**PPAT, Amidophosphoribosyltransferase in Gallus gallus**

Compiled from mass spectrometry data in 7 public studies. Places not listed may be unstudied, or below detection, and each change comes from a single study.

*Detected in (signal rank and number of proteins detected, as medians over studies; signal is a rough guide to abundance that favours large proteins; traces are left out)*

- liver	rank 440 of 3300 (2 studies, 380 to 480)
- DT40 cells	rank 620 of 5100 (2 studies, 580 to 650)
- bursa of Fabricius (Gallus gallus with Reticuloendotheliosis virus)	rank 1400 of 5600 (1 study)
- midbrain	rank 1900 of 5800 (1 study)
- DF-1 cells (Gallus gallus with Infectious bursal disease virus)	rank 1900 of 2900 (1 study)